## Chlamydomonas reinhardtii CHLRE_03g154950v5 – Uncharacterized protein

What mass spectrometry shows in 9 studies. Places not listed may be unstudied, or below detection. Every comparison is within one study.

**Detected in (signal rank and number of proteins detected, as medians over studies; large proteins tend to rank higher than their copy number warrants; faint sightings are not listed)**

• cultured cells — #1600 of 3400 (9 studies, middle half 1400 to 1800)

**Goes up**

• high light for 24 h vs normal light — Chlamydomonas reinhardtii cells grown photoautotrophically in TP medium (strains CC-124, CC-125 and CC-4375 IFT46::YFP) — 1.7x (n=12)
• very low CO2 (24 h) vs high CO2, in wild type — Chlamydomonas reinhardtii CC-4349 cells grown photoautotrophically — 1.9x (n=6)
• very low CO2 (24 h) vs high CO2, in CP12 deletion mutant — Chlamydomonas reinhardtii CC-4349 cells grown photoautotrophically — 1.6x (n=6)